# Sus scrofa ECH1 – Enoyl-CoA hydratase 1

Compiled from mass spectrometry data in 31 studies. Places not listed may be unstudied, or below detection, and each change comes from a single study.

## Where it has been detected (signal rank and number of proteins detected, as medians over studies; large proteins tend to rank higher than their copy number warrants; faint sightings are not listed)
  kidney — no. 280 of 3300 (1 study)
  left ventricle — no. 360 of 5000 (1 study)
  right ventricle — no. 380 of 5000 (1 study)
  heart left ventricle — no. 290 of 2400 (2 studies, 260 to 320)
  heart — no. 240 of 1400 (1 study)
  longissimus dorsi muscle — no. 520 of 5100 (1 study)
  bladder urothelium — no. 160 of 490 (1 study)
  left atrium — no. 560 of 5200 (1 study)
  right atrium — no. 700 of 5200 (1 study)
  heart — no. 540 of 2400 (1 study)
  liver — no. 720 of 3700 (2 studies, 560 to 890)
  fermented sausage (Sus scrofa with Lactococcus lactis) — no. 610 of 1900 (1 study)
  glomerulus — no. 520 of 1400 (1 study)
  endometrium — no. 1100 of 5100 (1 study)
  skeletal muscle — no. 880 of 3000 (1 study)
  anterior pituitary cells — no. 1800 of 6400 (1 study)
  vocal fold — no. 920 of 1600 (1 study)
  oocytes — no. 970 of 1700 (1 study)
  sperm — no. 990 of 1700 (1 study)
  pituitary gland — no. 1900 of 6400 (1 study)
  breast — no. 1300 of 2200 (1 study)
  pancreas — no. 2300 of 6500 (2 studies, 2000 to 2500)
  stomach fundus — no. 1400 of 2400 (1 study)
  caudate nucleus — no. 2100 of 5100 (1 study)
  stomach pylorus — no. 1600 of 3000 (1 study)
  peripheral blood mononuclear cells — no. 1900 of 2800 (1 study)
  duodenum — no. 2100 of 3500 (1 study)
  cerebral cortex — no. 2400 of 4600 (1 study)
  lung lower lobe — no. 2100 of 3200 (1 study)
  lung — no. 3000 of 6100 (1 study)
  lung — no. 2600 of 4600 (1 study)
  ileum — no. 2300 of 3300 (1 study)
  granulosa cells — no. 2700 of 4300 (1 study)
  pancreatic ductal organoids — no. 4400 of 8300 (1 study)

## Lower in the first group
  backfat of Ningxiang barrow pigs | 360 days vs 60 days of age | 1.4× (n=3)
  longissimus dorsi muscle of small-body Lijiang pigs | 6 months vs 0 months old, small-body Lijiang pigs | 1.9× (n=3)
  skeletal muscle (tibialis cranialis) of 3.5-month-old pigs | Duchenne muscular dystrophy model (DMD exon 52 deletion) vs wild type | 2.4× (n=3)

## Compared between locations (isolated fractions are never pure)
  heart tissue biopsies of pigs | right atrium vs right ventricle | 2× lower (n=3)